== Caenorhabditis elegans CELE_Y94H6A.3 (PRP16) [Q9N2X1] ==

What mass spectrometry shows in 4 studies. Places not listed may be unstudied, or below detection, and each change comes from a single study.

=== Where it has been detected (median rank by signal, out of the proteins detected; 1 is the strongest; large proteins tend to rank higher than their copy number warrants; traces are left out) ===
- whole body; #2200 of 5000 (2 studies, 1300 to 3200)
- young adult; #2600 of 5400 (1 study)
- whole animal; #2900 of 4300 (1 study)

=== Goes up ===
- whole adult C. elegans worms; day 15 vs day 1 of adulthood, wild type: 1.9-fold (n=4)